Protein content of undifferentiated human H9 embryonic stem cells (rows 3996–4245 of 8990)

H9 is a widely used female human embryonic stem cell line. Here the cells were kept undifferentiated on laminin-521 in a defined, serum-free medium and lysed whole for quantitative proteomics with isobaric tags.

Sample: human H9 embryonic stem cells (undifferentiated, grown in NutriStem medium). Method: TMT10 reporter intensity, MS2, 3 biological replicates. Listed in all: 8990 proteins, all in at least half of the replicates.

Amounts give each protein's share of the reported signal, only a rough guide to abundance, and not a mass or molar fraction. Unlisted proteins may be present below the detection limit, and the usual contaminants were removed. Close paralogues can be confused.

Symbol,Protein id,Description,Amount (ppm)
SQOR,Q9Y6N5,"Sulfide:quinone oxidoreductase, mitochondrial",56
EIF1AD,Q8N9N8,Probable RNA-binding protein EIF1AD,56
FYTTD1,Q96QD9,UAP56-interacting factor,56
VPS51,Q9UID3,Vacuolar protein sorting-associated protein 51 homolog,56
MED25,Q71SY5,Mediator of RNA polymerase II transcription subunit 25,56
ATP5F1D,P30049,"ATP synthase F(1) complex subunit delta, mitochondrial",56
NT5E,P21589,5'-nucleotidase,56
MAIP1,Q8WWC4,"m-AAA protease-interacting protein 1, mitochondrial",56
TFE3,P19532,Transcription factor E3,56
LRRC57,Q8N9N7,Leucine-rich repeat-containing protein 57,56
EML3,Q32P44,Echinoderm microtubule-associated protein-like 3,56
DENND1A,Q8TEH3,DENN domain-containing protein 1A,56
ATP6V1F,Q16864,V-type proton ATPase subunit F,56
MRPL28,Q13084,Large ribosomal subunit protein bL28m,56
NEFM,P07197,Neurofilament medium polypeptide,56
TCEAL2,Q9H3H9,Transcription elongation factor A protein-like 2,56
DHX40,Q8IX18,Probable ATP-dependent RNA helicase DHX40,56
DNMBP,Q6XZF7,Dynamin-binding protein,56
MB21D2,Q8IYB1,Nucleotidyltransferase MB21D2,56
HSBP1,O75506,Heat shock factor-binding protein 1,56
OSBPL1A,Q9BXW6,Oxysterol-binding protein-related protein 1,56
PASK,Q96RG2,PAS domain-containing serine/threonine-protein kinase,56
PSTPIP2,Q9H939,Proline-serine-threonine phosphatase-interacting protein 2,56
SNUPN,O95149,Snurportin-1,56
NTHL1,P78549,Endonuclease III-like protein 1,56
AKT1,P31749,RAC-alpha serine/threonine-protein kinase,56
ALG2,Q9H553,"Alpha-1,3/1,6-mannosyltransferase ALG2",56
COL4A2,P08572,Collagen alpha-2(IV) chain,56
MTX2,O75431,Metaxin-2,56
COG5,Q9UP83,Conserved oligomeric Golgi complex subunit 5,56
DPH6,Q7L8W6,Diphthine--ammonia ligase,55
BRCC3,P46736,Lys-63-specific deubiquitinase BRCC36,55
MRPS2,Q9Y399,Small ribosomal subunit protein uS2m,55
MRPS33,Q9Y291,Small ribosomal subunit protein mS33,55
FXN,Q16595,"Frataxin, mitochondrial",55
WASF1,Q92558,Actin-binding protein WASF1,55
SLU7,O95391,Pre-mRNA-splicing factor SLU7,55
ZNF608,Q9ULD9,Zinc finger protein 608,55
GLE1,Q53GS7,mRNA export factor GLE1,55
SRGAP1,Q7Z6B7,SLIT-ROBO Rho GTPase-activating protein 1,55
HMGCL,P35914,"Hydroxymethylglutaryl-CoA lyase, mitochondrial",55
PDZRN3,Q9UPQ7,E3 ubiquitin-protein ligase PDZRN3,55
UBASH3B,Q8TF42,Ubiquitin-associated and SH3 domain-containing protein B,55
EEF2K,O00418,Eukaryotic elongation factor 2 kinase,55
RMI2,Q96E14,RecQ-mediated genome instability protein 2,55
UQCR10,Q9UDW1,Cytochrome b-c1 complex subunit 9,55
PRMT7,Q9NVM4,Protein arginine N-methyltransferase 7,55
LAMP1,P11279,Lysosome-associated membrane glycoprotein 1,55
B4GALT4,O60513,"Beta-1,4-galactosyltransferase 4",55
ZFC3H1,O60293,Zinc finger C3H1 domain-containing protein,55
OTUD6B,Q8N6M0,Deubiquitinase OTUD6B,55
PRR12,Q9ULL5,Proline-rich protein 12,55
MPI,P34949,Mannose-6-phosphate isomerase,55
SCARB2,Q14108,Lysosome membrane protein 2,55
MKRN2,Q9H000,E3 ubiquitin-protein ligase makorin-2,55
ZSCAN10,Q96SZ4,Zinc finger and SCAN domain-containing protein 10,55
WDR37,Q9Y2I8,WD repeat-containing protein 37,55
HECTD4,Q9Y4D8,Probable E3 ubiquitin-protein ligase HECTD4,55
DHODH,Q02127,"Dihydroorotate dehydrogenase (quinone), mitochondrial",55
B4DLN1,B4DLN1,Mitochondrial dicarboxylate carrier,55
GRK2,P25098,Beta-adrenergic receptor kinase 1,55
INSR,P06213,Insulin receptor,55
BCL10,O95999,B-cell lymphoma/leukemia 10,55
HAPLN1,P10915,Hyaluronan and proteoglycan link protein 1,55
POGLUT3,Q7Z4H8,Protein O-glucosyltransferase 3,55
PAXBP1,Q9Y5B6,PAX3- and PAX7-binding protein 1,55
WASF2,Q9Y6W5,Actin-binding protein WASF2,55
ZNF644,Q9H582,Zinc finger protein 644,55
PIGS,Q96S52,GPI-anchor transamidase component PIGS,55
ANGEL2,Q5VTE6,Protein angel homolog 2,55
COPS7A,Q9UBW8,COP9 signalosome complex subunit 7a,55
GPR107,Q5VW38,Protein GPR107,55
GMNN,O75496,Geminin,55
APAF1,O14727,Apoptotic protease-activating factor 1,55
PRKACB,P22694,cAMP-dependent protein kinase catalytic subunit beta,55
POP7,O75817,Ribonuclease P protein subunit p20,55
MRI1,Q9BV20,Methylthioribose-1-phosphate isomerase,55
GM2A,P17900,Ganglioside GM2 activator,54
RPIA,P49247,Ribose-5-phosphate isomerase,54
OS9,Q13438,Protein OS-9,54
PDLIM4,P50479,PDZ and LIM domain protein 4,54
HDAC7,Q8WUI4,Histone deacetylase 7,54
TBCK,Q8TEA7,TBC domain-containing protein kinase-like protein,54
CD81,P60033,CD81 antigen,54
ELP4,Q96EB1,Elongator complex protein 4,54
DCAKD,Q8WVC6,Dephospho-CoA kinase domain-containing protein,54
RMND5A,Q9H871,E3 ubiquitin-protein transferase RMND5A,54
DECR2,Q9NUI1,"Peroxisomal 2,4-dienoyl-CoA reductase [(3E)-enoyl-CoA-producing]",54
HOMER3,Q9NSC5,Homer protein homolog 3,54
FN3KRP,Q9HA64,Ketosamine-3-kinase,54
ASL,P04424,Argininosuccinate lyase,54
CEP55,Q53EZ4,Centrosomal protein of 55 kDa,54
TRIM21,P19474,E3 ubiquitin-protein ligase TRIM21,54
ZBTB21,Q9ULJ3,Zinc finger and BTB domain-containing protein 21,54
CDC26,Q8NHZ8,Anaphase-promoting complex subunit CDC26,54
AP1G2,O75843,AP-1 complex subunit gamma-like 2,54
EMC3,Q9P0I2,ER membrane protein complex subunit 3,54
PDXP,Q96GD0,Chronophin,54
STK3,Q13188,Serine/threonine-protein kinase 3,54
GNAO1,P09471,Guanine nucleotide-binding protein G(o) subunit alpha,54
HAUS5,O94927,HAUS augmin-like complex subunit 5,54
TMEM209,Q96SK2,Transmembrane protein 209,54
KYAT1,Q16773,Kynurenine--oxoglutarate transaminase 1,54
LYPLAL1,Q5VWZ2,Lysophospholipase-like protein 1,54
EPHB2,P29323,Ephrin type-B receptor 2,54
PICK1,Q9NRD5,PRKCA-binding protein,54
ALS2,Q96Q42,Alsin,53
GCFC2,P16383,Intron Large complex component GCFC2,53
USP13,Q92995,Ubiquitin carboxyl-terminal hydrolase 13,53
HACD2,Q6Y1H2,Very-long-chain (3R)-3-hydroxyacyl-CoA dehydratase 2,53
TAF6L,Q9Y6J9,TAF6-like RNA polymerase II p300/CBP-associated factor-associated factor 65 kDa subunit 6L,53
UBE2E3,Q969T4,Ubiquitin-conjugating enzyme E2 E3,53
NDUFAF7,Q7L592,"Protein arginine methyltransferase NDUFAF7, mitochondrial",53
ZGPAT,Q8N5A5,Zinc finger CCCH-type with G patch domain-containing protein,53
QTRT2,Q9H974,Queuine tRNA-ribosyltransferase accessory subunit 2,53
CISD1,Q9NZ45,CDGSH iron-sulfur domain-containing protein 1,53
AK1,P00568,Adenylate kinase isoenzyme 1,53
OXR1,Q8N573,Oxidation resistance protein 1,53
RPS6KA3,P51812,Ribosomal protein S6 kinase alpha-3,53
ANKMY2,Q8IV38,Ankyrin repeat and MYND domain-containing protein 2,53
CRYBG3,Q68DQ2,Very large A-kinase anchor protein,53
BABAM2,Q9NXR7,BRISC and BRCA1-A complex member 2,53
SLC7A3,Q8WY07,Cationic amino acid transporter 3,53
FARS2,O95363,"Phenylalanine--tRNA ligase, mitochondrial",53
RNF31,Q96EP0,E3 ubiquitin-protein ligase RNF31,53
PON2,Q15165,Serum paraoxonase/arylesterase 2,53
PDPK1/PDPK2P,O15530,3-phosphoinositide-dependent protein kinase 1,53
PTPN9,P43378,Tyrosine-protein phosphatase non-receptor type 9,53
CACHD1,Q5VU97,VWFA and cache domain-containing protein 1,53
WDCP,Q9H6R7,WD repeat and coiled-coil-containing protein,53
MGST1,P10620,Microsomal glutathione S-transferase 1,53
RELA,Q04206,Transcription factor p65,53
ATP1A3,P13637,Sodium/potassium-transporting ATPase subunit alpha-3,53
RIOX1,Q9H6W3,Ribosomal oxygenase 1,53
DAPK1,P53355,Death-associated protein kinase 1,53
COX17,Q14061,Cytochrome c oxidase copper chaperone,53
ATXN7L3,Q14CW9,Ataxin-7-like protein 3,53
ATR,Q13535,Serine/threonine-protein kinase ATR,53
PLEKHO2,Q8TD55,Pleckstrin homology domain-containing family O member 2,53
BLVRB,P30043,Flavin reductase (NADPH),53
SNRPE,P62304,Small nuclear ribonucleoprotein E,53
MELK,Q14680,Maternal embryonic leucine zipper kinase,53
BRCA2,P51587,Breast cancer type 2 susceptibility protein,53
SEMA4C,Q9C0C4,Semaphorin-4C,53
AEBP1,Q8IUX7,Adipocyte enhancer-binding protein 1,53
POLR2L,P62875,"DNA-directed RNA polymerases I, II, and III subunit RPABC5",53
CGGBP1,Q9UFW8,CGG triplet repeat-binding protein 1,53
CRYM,Q14894,Ketimine reductase mu-crystallin,53
BUD23,O43709,18S rRNA (guanine-N(7))-methyltransferase,53
GFM2,Q969S9,"Ribosome-releasing factor 2, mitochondrial",53
KLHL9,Q9P2J3,Kelch-like protein 9,53
NR3C1,P04150,Glucocorticoid receptor,52
PLCD1,P51178,"1-phosphatidylinositol 4,5-bisphosphate phosphodiesterase delta-1",52
DGCR8,Q8WYQ5,Microprocessor complex subunit DGCR8,52
HAUS4,Q9H6D7,HAUS augmin-like complex subunit 4,52
ARAF,P10398,Serine/threonine-protein kinase A-Raf,52
NME3,Q13232,Nucleoside diphosphate kinase 3,52
ERCC3,P19447,General transcription and DNA repair factor IIH helicase/translocase subunit XPB,52
CLTB,P09497,Clathrin light chain B,52
SZRD1,Q7Z422,SUZ RNA-binding domain-containing,52
GCSH,P23434,"Glycine cleavage system H protein, mitochondrial",52
AGPAT4,Q9NRZ5,1-acyl-sn-glycerol-3-phosphate acyltransferase delta,52
ADISSP,Q9GZN8,Adipose-secreted signaling protein,52
PLXNB1,O43157,Plexin-B1,52
TIPIN,Q9BVW5,TIMELESS-interacting protein,52
CCDC93,Q567U6,Coiled-coil domain-containing protein 93,52
DNAJC21,Q5F1R6,DnaJ homolog subfamily C member 21,52
PLEKHA1,Q9HB21,Pleckstrin homology domain-containing family A member 1,52
INTS6,Q9UL03,Integrator complex subunit 6,52
HAPLN3,Q96S86,Hyaluronan and proteoglycan link protein 3,52
RAMAC/RAMACL,Q9BTL3,RNA guanine-N7 methyltransferase activating subunit,52
NDUFS4,O43181,"NADH dehydrogenase [ubiquinone] iron-sulfur protein 4, mitochondrial",52
PGRMC2,O15173,Membrane-associated progesterone receptor component 2,52
SIRT5,Q9NXA8,"NAD-dependent protein deacylase sirtuin-5, mitochondrial",52
HMCES,Q96FZ2,Abasic site processing protein HMCES,52
P3H4,Q92791,Endoplasmic reticulum protein SC65,52
FNTA,P49354,Protein farnesyltransferase/geranylgeranyltransferase type-1 subunit alpha,52
RPUSD4,Q96CM3,"Pseudouridylate synthase RPUSD4, mitochondrial",52
EPN1,Q9Y6I3,Epsin-1,52
WDR19,Q8NEZ3,WD repeat-containing protein 19,52
NDUFS7,O75251,"NADH dehydrogenase [ubiquinone] iron-sulfur protein 7, mitochondrial",52
ATAD5,Q96QE3,ATPase family AAA domain-containing protein 5,52
SNF8,Q96H20,Vacuolar-sorting protein SNF8,52
ARHGAP18,Q8N392,Rho GTPase-activating protein 18,52
GOLM2,Q6P4E1,Protein GOLM2,52
IKBKG,Q9Y6K9,NF-kappa-B essential modulator,52
TST,Q16762,Thiosulfate sulfurtransferase,52
PITPNM1,O00562,Membrane-associated phosphatidylinositol transfer protein 1,52
ESPL1,Q14674,Separin,52
H6PD,O95479,GDH/6PGL endoplasmic bifunctional protein,52
MRPS30,Q9NP92,Large ribosomal subunit protein mL65,52
COQ8B,Q96D53,"Atypical kinase COQ8B, mitochondrial",52
STMN2,Q93045,Stathmin-2,52
PREB,Q9HCU5,Guanine nucleotide-exchange factor SEC12,52
OBSL1,O75147,Obscurin-like protein 1,52
DNAJC16,Q9Y2G8,DnaJ homolog subfamily C member 16,52
LSM3,P62310,U6 snRNA-associated Sm-like protein LSm3,52
S100A4,P26447,Protein S100-A4,51
MED20,Q9H944,Mediator of RNA polymerase II transcription subunit 20,51
COL3A1,P02461,Collagen alpha-1(III) chain,51
PALM,O75781,Paralemmin-1,51
ARK2N,Q96B23,Protein ARK2N,51
TRAF2,Q12933,TNF receptor-associated factor 2,51
KANSL1,Q7Z3B3,KAT8 regulatory NSL complex subunit 1,51
RGPD3,A6NKT7,RanBP2-like and GRIP domain-containing protein 3,51
SLC25A29,Q8N8R3,Mitochondrial basic amino acids transporter,51
CHMP5,Q9NZZ3,Charged multivesicular body protein 5,51
MMTAG2,Q9BU76,Multiple myeloma tumor-associated protein 2,51
SRPK2,P78362,SRSF protein kinase 2,51
ATP5MC2/ATP5MC1/ATP5MC3,Q06055,"ATP synthase F(0) complex subunit C2, mitochondrial",51
MORC3,Q14149,MORC family CW-type zinc finger protein 3,51
TMEM205,Q6UW68,Transmembrane protein 205,51
FAM169A,Q9Y6X4,Soluble lamin-associated protein of 75 kDa,51
PEA15,Q15121,Astrocytic phosphoprotein PEA-15,51
MRPS28,Q9Y2Q9,Small ribosomal subunit protein bS1m,51
MRPS12,O15235,Small ribosomal subunit protein uS12m,51
MRPL40,Q9NQ50,Large ribosomal subunit protein mL40,51
PPP1R13L,Q8WUF5,RelA-associated inhibitor,51
THY1,P04216,Thy-1 membrane glycoprotein,51
CD63,P08962,CD63 antigen,51
MRPS16,Q9Y3D3,Small ribosomal subunit protein bS16m,51
CEMIP,Q8WUJ3,Cell migration-inducing and hyaluronan-binding protein,51
CD55,P08174,Complement decay-accelerating factor,51
CTDSPL2,Q05D32,CTD small phosphatase-like protein 2,51
UFC1,Q9Y3C8,Ubiquitin-fold modifier-conjugating enzyme 1,51
REPIN1,Q9BWE0,DNA-binding protein REPIN1,51
S100A13,Q99584,Protein S100-A13,51
JAM3,Q9BX67,Junctional adhesion molecule C,51
C17orf75,Q9HAS0,Protein Njmu-R1,51
TRA2A,Q13595,Transformer-2 protein homolog alpha,51
MIB1,Q86YT6,E3 ubiquitin-protein ligase MIB1,51
SHANK2,Q9UPX8,SH3 and multiple ankyrin repeat domains protein 2,51
USP4,Q13107,Ubiquitin carboxyl-terminal hydrolase 4,51
ZNF22,P17026,Zinc finger protein 22,51
EPS8L2,Q9H6S3,Epidermal growth factor receptor kinase substrate 8-like protein 2,51
CBFB,Q13951,Core-binding factor subunit beta,51
AAGAB,Q6PD74,Alpha- and gamma-adaptin-binding protein p34,51
RAB6B,Q9NRW1,Ras-related protein Rab-6B,51
GSE1,Q14687,Genetic suppressor element 1,51
MEMO1,Q9Y316,Protein MEMO1,51
VPS25,Q9BRG1,Vacuolar protein-sorting-associated protein 25,51
URI1,O94763,Unconventional prefoldin RPB5 interactor 1,50
TCF7L1,Q9HCS4,Transcription factor 7-like 1,50
TAF1/TAF1L,P21675,Transcription initiation factor TFIID subunit 1,50
ABHD10,Q9NUJ1,"Palmitoyl-protein thioesterase ABHD10, mitochondrial",50
DSCC1,Q9BVC3,Sister chromatid cohesion protein DCC1,50
NF2,P35240,Merlin,50
EIF2B5,Q13144,Translation initiation factor eIF2B subunit epsilon,50
SNAPIN,O95295,SNARE-associated protein Snapin,50
ABRACL,Q9P1F3,Costars family protein ABRACL,50